Equus caballus DPM1, Dolichol-phosphate mannosyltransferase subunit 1 [F7AEN3]

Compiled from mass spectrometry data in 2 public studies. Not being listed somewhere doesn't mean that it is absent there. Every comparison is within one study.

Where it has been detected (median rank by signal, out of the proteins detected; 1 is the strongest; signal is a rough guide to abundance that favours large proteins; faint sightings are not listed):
deep digital flexor tendon; #1300 of 3900 (1 study)
common digital extensor tendon; #1300 of 3800 (1 study)
superficial digital flexor tendon; #1500 of 4600 (1 study)
myofibroblasts; #1900 of 3200 (1 study)